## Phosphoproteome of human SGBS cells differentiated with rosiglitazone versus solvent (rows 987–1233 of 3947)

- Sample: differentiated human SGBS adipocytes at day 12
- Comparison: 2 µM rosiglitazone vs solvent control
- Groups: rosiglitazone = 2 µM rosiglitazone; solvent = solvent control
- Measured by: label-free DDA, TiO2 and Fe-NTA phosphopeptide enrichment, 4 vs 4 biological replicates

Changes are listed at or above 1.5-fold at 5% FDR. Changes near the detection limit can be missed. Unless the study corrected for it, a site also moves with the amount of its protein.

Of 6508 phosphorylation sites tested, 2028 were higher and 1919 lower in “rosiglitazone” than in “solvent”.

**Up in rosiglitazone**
gene	site	accession	protein name	factor	replicates agreeing
SF3A1	S329	Q15459	Splicing factor 3A subunit 1	9.3×	4/4
PRKCD	S304	Q05655	Protein kinase C delta type	9.2×	4/4
KCTD20	S374	Q7Z5Y7	BTB/POZ domain-containing protein KCTD20	9.1×	4/4
ZNF592	S689	Q92610	Zinc finger protein 592	9×	4/4
SERBP1	S202	Q8NC51	SERPINE1 mRNA-binding protein 1	9×	4/4
BCLAF1	S512	Q9NYF8	Bcl-2-associated transcription factor 1	8.9×	4/4
VIM	S205	P08670	Vimentin	8.9×	4/4
MTRES1	S106	Q9P0P8	Mitochondrial transcription rescue factor 1	8.8×	4/4
TBC1D4	S588	O60343	TBC1 domain family member 4	8.8×	4/4
DENND5A	S851	Q6IQ26	DENN domain-containing protein 5A	8.8×	4/4
STAT3	S727	P40763	Signal transducer and activator of transcription 3	8.7×	4/4
ANK2	S890	Q01484	Ankyrin-2	8.7×	4/4
OSBPL11	S174	Q9BXB4	Oxysterol-binding protein-related protein 11	8.7×	4/4
RAB11FIP5	S176	Q9BXF6	Rab11 family-interacting protein 5	8.7×	4/4
SRRM2	S333	Q9UQ35	Serine/arginine repetitive matrix protein 2	8.7×	4/4
ACACA	S1257	Q13085	Acetyl-CoA carboxylase 1	8.6×	4/4
RIOK2	S442	Q9BVS4	Serine/threonine-protein kinase RIO2	8.6×	4/4
KANK2	S79 and/or T82	Q63ZY3	KN motif and ankyrin repeat domain-containing protein 2	8.6×	4/4
BRAP	S117	Q7Z569	BRCA1-associated protein	8.6×	4/4
KGD4	S61	P82909	Alpha-ketoglutarate dehydrogenase component 4	8.6×	4/4
CHD4	S428	Q14839	Chromodomain-helicase-DNA-binding protein 4	8.6×	4/4
NMT2	S38	O60551	Glycylpeptide N-tetradecanoyltransferase 2	8.5×	4/4
TJP2	T462	Q9UDY2	Tight junction protein 2	8.5×	4/4
PPP1R12B	S447	O60237	Protein phosphatase 1 regulatory subunit 12B	8.4×	4/4
PPP1R1B	S46	Q9UD71	Protein phosphatase 1 regulatory subunit 1B	8.4×	4/4
LGALS1	S30	P09382	Galectin-1	8.4×	4/4
SBF1	S1281 and/or S1285 and/or S1288	O95248	Myotubularin-related protein 5	8.3×	4/4
PRKAR2B	S114	P31323	cAMP-dependent protein kinase type II-beta regulatory subunit	8.3×	4/4
TMEM87A	S475	Q8NBN3	Transmembrane protein 87A	8.3×	4/4
PPIP5K1	S944	Q6PFW1	Inositol hexakisphosphate and diphosphoinositol-pentakisphosphate kinase 1	8.3×	4/4
ILKAP	S13	Q9H0C8	Integrin-linked kinase-associated serine/threonine phosphatase 2C	8.3×	4/4
UTRN	S1795	P46939	Utrophin	8.3×	4/4
PLIN1	S458	O60240	Perilipin-1	8.3×	4/4
CAVIN2	S218	O95810	Caveolae-associated protein 2	8.2×	4/4
CEP170B	T542	Q9Y4F5	Centrosomal protein of 170 kDa protein B	8.2×	4/4
LIMA1	T57	Q9UHB6	LIM domain and actin-binding protein 1	8.2×	4/4
DENND4C	S1046	Q5VZ89	DENN domain-containing protein 4C	8.2×	4/4
ARHGAP35	S1150	Q9NRY4	Rho GTPase-activating protein 35	8.2×	4/4
COASY	S183	Q13057	Bifunctional coenzyme A synthase	8.1×	4/4
RALGAPA2	S821	Q2PPJ7	Ral GTPase-activating protein subunit alpha-2	8.1×	4/4
ARFGAP1	S361	Q8N6T3	ADP-ribosylation factor GTPase-activating protein 1	8.1×	4/4
EPS15L1	S229	Q9UBC2	Epidermal growth factor receptor substrate 15-like 1	8.1×	4/4
PLIN1	S436	O60240	Perilipin-1	8×	4/4
TRIM25	S100	Q14258	E3 ubiquitin/ISG15 ligase TRIM25	8×	4/4
PIKFYVE	S307	Q9Y2I7	1-phosphatidylinositol 3-phosphate 5-kinase	8×	4/4
LPIN1	S449	Q14693	Phosphatidate phosphatase LPIN1	8×	4/4
NAV1	S648	Q8NEY1	Neuron navigator 1	8×	4/4
APBB1IP	S525 and/or S526	Q7Z5R6	Amyloid beta A4 precursor protein-binding family B member 1-interacting protein	8×	4/4
MEPCE	S254	Q7L2J0	7SK snRNA methylphosphate capping enzyme	8×	4/4
ENO1	S254	P06733	Alpha-enolase	7.9×	4/4
PKN2	T958	Q16513	Serine/threonine-protein kinase N2	7.9×	4/4
HNRNPC	S260	P07910	Heterogeneous nuclear ribonucleoproteins C1/C2	7.9×	4/4
ROR2	S449	Q01974	Tyrosine-protein kinase transmembrane receptor ROR2	7.9×	4/4
SYAP1	S273	Q96A49	Synapse-associated protein 1	7.8×	4/4
MAPT	T498	P10636	Microtubule-associated protein tau	7.8×	4/4
DNM1L	S616	O00429	Dynamin-1-like protein	7.8×	4/4
ACTB	S368	P60709	Actin, cytoplasmic 1	7.8×	4/4
PRR5	S282	P85299	Proline-rich protein 5	7.8×	4/4
GAPVD1	S1105	Q14C86	GTPase-activating protein and VPS9 domain-containing protein 1	7.8×	4/4
PRUNE2	S699	Q8WUY3	Protein prune homolog 2	7.8×	4/4
CHAMP1	S427 and/or S432 and/or S436	Q96JM3	Chromosome alignment-maintaining phosphoprotein 1	7.7×	3/3
NUCKS1	S204	Q9H1E3	Nuclear ubiquitous casein and cyclin-dependent kinase substrate 1	7.7×	4/4
CAMK1	T177	Q14012	Calcium/calmodulin-dependent protein kinase type 1	7.7×	4/4
SYNC	S325	Q9H7C4	Syncoilin	7.7×	4/4
ANKRD35	S271	Q8N283	Ankyrin repeat domain-containing protein 35	7.7×	4/4
EIF4EBP1	T82	Q13541	Eukaryotic translation initiation factor 4E-binding protein 1	7.7×	4/4
TJP2	S170	Q9UDY2	Tight junction protein 2	7.6×	4/4
UTRN	S1796	P46939	Utrophin	7.6×	4/4
ANXA1	S46	P04083	Annexin A1	7.6×	4/4
IGF2R	S2409	P11717	Cation-independent mannose-6-phosphate receptor	7.6×	4/4
RTN4	S150	Q9NQC3	Reticulon-4	7.6×	4/4
NOL8	S365	Q76FK4	Nucleolar protein 8	7.6×	4/4
ARRB1	S412	P49407	Beta-arrestin-1	7.6×	4/4
HNRNPC	S253	P07910	Heterogeneous nuclear ribonucleoproteins C1/C2	7.6×	4/4
SH3PXD2A	S1038	Q5TCZ1	SH3 and PX domain-containing protein 2A	7.6×	4/4
TBC1D4	S262	O60343	TBC1 domain family member 4	7.5×	4/4
EIF3J	T109	O75822	Eukaryotic translation initiation factor 3 subunit J	7.5×	4/4
BTF3	T28	P20290	Transcription factor BTF3	7.5×	4/4
TBC1D10B	S658	Q4KMP7	TBC1 domain family member 10B	7.4×	4/4
CLMN	S923	Q96JQ2	Calmin	7.4×	4/4
TJP2	S130	Q9UDY2	Tight junction protein 2	7.3×	4/4
CEP170B	T1304	Q9Y4F5	Centrosomal protein of 170 kDa protein B	7.3×	4/4
MCAM	T599	P43121	Cell surface glycoprotein MUC18	7.2×	4/4
ARHGEF11	S251 and/or S255	O15085	Rho guanine nucleotide exchange factor 11	7.2×	4/4
DEPTOR	S244	Q8TB45	DEP domain-containing mTOR-interacting protein	7.2×	4/4
ACLY	S455	P53396	ATP-citrate synthase	7.2×	4/4
SRRM1	T572 and/or T574	Q8IYB3	Serine/arginine repetitive matrix protein 1	7.2×	4/4
DENND4C	S741	Q5VZ89	DENN domain-containing protein 4C	7.2×	4/4
BRAF	S399	P15056	Serine/threonine-protein kinase B-raf	7.1×	4/4
RAPGEF1	S335 and/or S338	Q13905	Rap guanine nucleotide exchange factor 1	7.1×	4/4
TBC1D10B	S661	Q4KMP7	TBC1 domain family member 10B	7.1×	4/4
IRF2BPL	S215	Q9H1B7	Probable E3 ubiquitin-protein ligase IRF2BPL	7.1×	4/4
SORBS1	S556	Q9BX66	Sorbin and SH3 domain-containing protein 1	7.1×	4/4
SMAP2	S231	Q8WU79	Stromal membrane-associated protein 2	7.1×	4/4
Q6ZSR9	S175	Q6ZSR9	Uncharacterized protein FLJ45252	7×	4/4
HSPB6	S16	O14558	Heat shock protein beta-6	7×	4/4
BICC1	S803	Q9H694	Protein bicaudal C homolog 1	7×	4/4
PNN	S347	Q9H307	Pinin	7×	4/4
MAP1A	S1600	P78559	Microtubule-associated protein 1A	6.9×	4/4
PPP6R3	S617	Q5H9R7	Serine/threonine-protein phosphatase 6 regulatory subunit 3	6.9×	4/4
AMPD2	S114	Q01433	AMP deaminase 2	6.9×	4/4
SRP72	S621	O76094	Signal recognition particle subunit SRP72	6.9×	4/4
RALGAPA2	S373	Q2PPJ7	Ral GTPase-activating protein subunit alpha-2	6.9×	4/4
PRP4K	T847	Q13523	Serine/threonine-protein kinase PRP4 homolog	6.9×	4/4
SRSF9	S204	Q13242	Serine/arginine-rich splicing factor 9	6.8×	4/4
PRP4K	Y849	Q13523	Serine/threonine-protein kinase PRP4 homolog	6.8×	4/4
NMNAT1	S117	Q9HAN9	Nicotinamide/nicotinic acid mononucleotide adenylyltransferase 1	6.8×	4/4
TJP2	S174	Q9UDY2	Tight junction protein 2	6.8×	4/4
IRF2BPL	S69	Q9H1B7	Probable E3 ubiquitin-protein ligase IRF2BPL	6.8×	4/4
PRUNE2	T2331	Q8WUY3	Protein prune homolog 2	6.8×	4/4
LUZP1	S703	Q86V48	Leucine zipper protein 1	6.8×	4/4
SVIL	S707	O95425	Supervillin	6.8×	4/4
UTRN	S1806	P46939	Utrophin	6.8×	4/4
USP11	S648	P51784	Ubiquitin carboxyl-terminal hydrolase 11	6.8×	4/4
DMXL1	S1970	Q9Y485	DmX-like protein 1	6.8×	4/4
SAFB2	S207	Q14151	Scaffold attachment factor B2	6.8×	4/4
SOS1	S1082	Q07889	Son of sevenless homolog 1	6.8×	4/4
UBE2O	S519	Q9C0C9	(E3-independent) E2 ubiquitin-conjugating enzyme	6.8×	4/4
SCAF11	S608	Q99590	Protein SCAF11	6.8×	4/4
BCR	S215	P11274	Breakpoint cluster region protein	6.7×	4/4
ATRX	S889	P46100	Transcriptional regulator ATRX	6.7×	4/4

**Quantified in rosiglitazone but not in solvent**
gene	site	accession	protein name	replicates detected
GPATCH2L	S10	Q9NWQ4	G patch domain-containing protein 2-like	4/4
FASN	S2156	P49327	Fatty acid synthase	4/4
ZNF609	S576	O15014	Zinc finger protein 609	4/4
PHKA2	S729	P46019	Phosphorylase b kinase regulatory subunit alpha, liver isoform	4/4
IRF2BP1	S384	Q8IU81	Interferon regulatory factor 2-binding protein 1	4/4

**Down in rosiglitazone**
symbol	residue	accession	protein name	factor	replicates agreeing
PLCL1	S1070	Q15111	Inactive phospholipase C-like protein 1	5.4×	4/4
NAV3	S1189 and/or S1190	Q8IVL0	Neuron navigator 3	5.4×	4/4
PAXX	S152	Q9BUH6	Protein PAXX	5.4×	4/4
MAP1B	S1260	P46821	Microtubule-associated protein 1B	5.4×	4/4
ILK	T172	Q13418	Scaffold protein ILK	5.4×	3/3
NIBAN1	S579	Q9BZQ8	Protein Niban 1	5.4×	4/4
LMO7	S867	Q8WWI1	LIM domain only protein 7	5.4×	4/4
ACIN1	T393	Q9UKV3	Apoptotic chromatin condensation inducer in the nucleus	5.4×	4/4
ACIN1	S388	Q9UKV3	Apoptotic chromatin condensation inducer in the nucleus	5.4×	4/4
ACIN1	S386	Q9UKV3	Apoptotic chromatin condensation inducer in the nucleus	5.4×	4/4
TEX2	T262 and/or S266	Q8IWB9	Testis-expressed protein 2	5.4×	4/4
MAP1B	S1625	P46821	Microtubule-associated protein 1B	5.3×	4/4
RHBDF1	S390	Q96CC6	Inactive rhomboid protein 1	5.3×	4/4
PXN	S244	P49023	Paxillin	5.3×	2/2
SCAF1	S872	Q9H7N4	Splicing factor, arginine/serine-rich 19	5.3×	3/3
TMPO	S67	P42167	Lamina-associated polypeptide 2, isoforms beta/gamma	5.3×	4/4
SRRM2	S990	Q9UQ35	Serine/arginine repetitive matrix protein 2	5.3×	4/4
MAP4	S941	P27816	Microtubule-associated protein 4	5.3×	4/4
SURF2	T195	Q15527	Surfeit locus protein 2	5.3×	2/2
SAMHD1	T21	Q9Y3Z3	Deoxynucleoside triphosphate triphosphohydrolase SAMHD1	5.2×	4/4
PCYT1A	S315	P49585	Choline-phosphate cytidylyltransferase A	5.2×	4/4
HBS1L	T231	Q9Y450	HBS1-like protein	5.2×	4/4
SLC4A7	S242	Q9Y6M7	Sodium bicarbonate cotransporter 3	5.2×	4/4
CDK14	S134	O94921	Cyclin-dependent kinase 14	5.2×	4/4
PPP1R14A	S128	Q96A00	Protein phosphatase 1 regulatory subunit 14A	5.1×	4/4
POLR1F	S316	Q3B726	DNA-directed RNA polymerase I subunit RPA43	5.1×	3/3
FLNC	S2461	Q14315	Filamin-C	5.1×	4/4
ARHGAP23	S677	Q9P227	Rho GTPase-activating protein 23	5.1×	4/4
CLIP1	S155	P30622	CAP-Gly domain-containing linker protein 1	5.1×	4/4
AHNAK	S115	Q09666	Neuroblast differentiation-associated protein AHNAK	5.1×	4/4
CDC42EP3	S108	Q9UKI2	Cdc42 effector protein 3	5.1×	2/2
CYBRD1	S260	Q53TN4	Plasma membrane ascorbate-dependent reductase CYBRD1	5.1×	4/4
MAP1B	S1156	P46821	Microtubule-associated protein 1B	5.1×	2/2
HNRNPU	T286	Q00839	Heterogeneous nuclear ribonucleoprotein U	5.1×	3/3
MIA3	T1733 and/or T1735	Q5JRA6	Transport and Golgi organization protein 1 homolog	5.1×	4/4
AHNAK	T5729	Q09666	Neuroblast differentiation-associated protein AHNAK	5×	4/4
FN1	S2475	P02751	Fibronectin	5×	4/4
BUD13	S197	Q9BRD0	BUD13 homolog	5×	4/4
PARD3B	S352	Q8TEW8	Partitioning defective 3 homolog B	5×	4/4
IGFBP3	S201	P17936	Insulin-like growth factor-binding protein 3	4.9×	4/4
AHNAK2	S294	Q8IVF2	Protein AHNAK2	4.9×	4/4
MAP4K4	T834	O95819	Mitogen-activated protein kinase kinase kinase kinase 4	4.9×	3/3
SIPA1L1	S311	O43166	Signal-induced proliferation-associated 1-like protein 1	4.9×	4/4
MYO9B	S1992	Q13459	Unconventional myosin-IXb	4.9×	4/4
ZNF22	S49	P17026	Zinc finger protein 22	4.9×	4/4
PCDH7	S989	O60245	Protocadherin-7	4.9×	4/4
AHNAK	T5845	Q09666	Neuroblast differentiation-associated protein AHNAK	4.9×	4/4
CHD3	S597	Q12873	Chromodomain-helicase-DNA-binding protein 3	4.9×	3/3
MAP1B	S831	P46821	Microtubule-associated protein 1B	4.9×	4/4
BASP1	S164	P80723	Brain acid soluble protein 1	4.9×	4/4
SYNE1	S8305	Q8NF91	Nesprin-1	4.9×	4/4
AMOTL2	S759	Q9Y2J4	Angiomotin-like protein 2	4.9×	3/3
MAP1B	S1666	P46821	Microtubule-associated protein 1B	4.9×	4/4
RAB11FIP2	S429	Q7L804	Rab11 family-interacting protein 2	4.8×	3/3
SLC38A10	S802	Q9HBR0	Solute carrier family 38 member 10	4.8×	4/4
MAP1B	S1265	P46821	Microtubule-associated protein 1B	4.8×	4/4
TGFB1I1	S61	O43294	Transforming growth factor beta-1-induced transcript 1 protein	4.8×	2/2
SCARF2	S653	Q96GP6	Scavenger receptor class F member 2	4.8×	4/4
NAB1	S183	Q13506	NGFI-A-binding protein 1	4.8×	3/3
MAP4	T942	P27816	Microtubule-associated protein 4	4.8×	4/4
PLCL1	S1071	Q15111	Inactive phospholipase C-like protein 1	4.8×	4/4
IGFBP3	S192	P17936	Insulin-like growth factor-binding protein 3	4.8×	4/4
TMPO	S66	P42167	Lamina-associated polypeptide 2, isoforms beta/gamma	4.8×	4/4
SYNPO2	S675	Q9UMS6	Synaptopodin-2	4.8×	4/4
MAP1B	T1949	P46821	Microtubule-associated protein 1B	4.8×	4/4
THOC2	S1516	Q8NI27	THO complex subunit 2	4.8×	3/3
MAP1B	S1400	P46821	Microtubule-associated protein 1B	4.8×	4/4
PRR15	S49	Q8IV56	Proline-rich protein 15	4.7×	4/4
JCAD	S371	Q9P266	Junctional cadherin 5-associated protein	4.7×	3/3
SUN2	S54	Q9UH99	SUN domain-containing protein 2	4.7×	4/4
NF1	S876	P21359	Neurofibromin	4.7×	4/4
SLC4A7	S233	Q9Y6M7	Sodium bicarbonate cotransporter 3	4.7×	4/4
PARD3B	S710	Q8TEW8	Partitioning defective 3 homolog B	4.7×	4/4
HIC1	S248	Q14526	Hypermethylated in cancer 1 protein	4.7×	4/4
NEXN	S243	Q0ZGT2	Nexilin	4.7×	4/4
GREM1	S44	O60565	Gremlin-1	4.7×	3/3
GREM1	T47	O60565	Gremlin-1	4.7×	3/3
LMO7	S221	Q8WWI1	LIM domain only protein 7	4.7×	4/4
NOTCH2	S2081	Q04721	Neurogenic locus notch homolog protein 2	4.7×	2/2
KANK2	S171 and/or S172	Q63ZY3	KN motif and ankyrin repeat domain-containing protein 2	4.7×	4/4
SPTAN1	S1029	Q13813	Spectrin alpha chain, non-erythrocytic 1	4.7×	4/4
ADD1	S465	P35611	Alpha-adducin	4.7×	2/2
LMOD1	S133 and/or S135	P29536	Leiomodin-1	4.7×	4/4
ZEB1	S312	P37275	Zinc finger E-box-binding homeobox 1	4.6×	4/4
LMO7	S704	Q8WWI1	LIM domain only protein 7	4.6×	4/4
CDH6	S648	P55285	Cadherin-6	4.6×	4/4
NAV3	S1039 and/or S1045	Q8IVL0	Neuron navigator 3	4.6×	4/4
BASP1	T162	P80723	Brain acid soluble protein 1	4.6×	4/4
MAP1B	S1438	P46821	Microtubule-associated protein 1B	4.6×	4/4
MAP1A	S1264	P78559	Microtubule-associated protein 1A	4.6×	3/3
MAP1B	T1813	P46821	Microtubule-associated protein 1B	4.6×	4/4
LMOD1	S520	P29536	Leiomodin-1	4.6×	4/4
PEAK1	T293	Q9H792	Inactive tyrosine-protein kinase PEAK1	4.6×	4/4
MAP7D3	S183	Q8IWC1	MAP7 domain-containing protein 3	4.6×	4/4
JUN	S243	P05412	Transcription factor Jun	4.6×	4/4
NAV3	S1044	Q8IVL0	Neuron navigator 3	4.6×	4/4
TUBA1A	T334	Q71U36	Tubulin alpha-1A chain	4.6×	4/4
PPP1R12A	T696	O14974	Protein phosphatase 1 regulatory subunit 12A	4.6×	4/4
COL1A1	S991	P02452	Collagen alpha-1(I) chain	4.6×	4/4
LAYN	S299	Q6UX15	Layilin	4.6×	4/4
LMO7	S217	Q8WWI1	LIM domain only protein 7	4.6×	4/4
MAP1B	S1421	P46821	Microtubule-associated protein 1B	4.6×	2/2
ARHGAP29	S559	Q52LW3	Rho GTPase-activating protein 29	4.5×	4/4
MAP1B	S1797	P46821	Microtubule-associated protein 1B	4.5×	4/4
CHPF2	S64	Q9P2E5	Chondroitin sulfate glucuronyltransferase	4.5×	4/4
MAP1B	T1067	P46821	Microtubule-associated protein 1B	4.5×	4/4
MAP1B	T1799	P46821	Microtubule-associated protein 1B	4.5×	4/4
ITGB1	T777	P05556	Integrin beta-1	4.5×	4/4
MAP1B	S1818	P46821	Microtubule-associated protein 1B	4.5×	4/4
MAP1B	S832	P46821	Microtubule-associated protein 1B	4.5×	4/4
JCAD	S1281	Q9P266	Junctional cadherin 5-associated protein	4.5×	4/4
CD99	S168	P14209	CD99 antigen	4.5×	4/4
PARD3B	S744	Q8TEW8	Partitioning defective 3 homolog B	4.5×	2/2
BCAR3	S76	O75815	Breast cancer anti-estrogen resistance protein 3	4.5×	2/2
BUD13	S210 and/or S211	Q9BRD0	BUD13 homolog	4.5×	3/3
MAP1B	S1208	P46821	Microtubule-associated protein 1B	4.5×	4/4
GTF3C1	S1856	Q12789	General transcription factor 3C polypeptide 1	4.5×	3/3
ZNF638	S605	Q14966	Zinc finger protein 638	4.5×	4/4
NDRG1	S333	Q92597	Protein NDRG1	4.4×	4/4
LMOD1	S119	P29536	Leiomodin-1	4.4×	4/4
PKP4	S314	Q99569	Plakophilin-4	4.4×	2/2